# Os02g0832800 (Alpha-1,3-mannosyl-glycoprotein 2-beta-N-acetylglucosaminyltransferase) in Oryza sativa

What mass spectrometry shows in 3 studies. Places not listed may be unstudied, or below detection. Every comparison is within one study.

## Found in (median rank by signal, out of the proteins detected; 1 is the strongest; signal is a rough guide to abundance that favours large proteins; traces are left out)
• shoot: rank 940 of 4300 (1 study)
• shoot (Oryza sativa with Rhizoctonia solani): rank 1200 of 4300 (1 study)
• leaf: rank 2700 of 7700 (2 studies, 2200 to 3200)
• seed: rank 2900 of 6000 (1 study)

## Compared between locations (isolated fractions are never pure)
• Oryza sativa | seed vs leaf | 1.6× lower (n=3)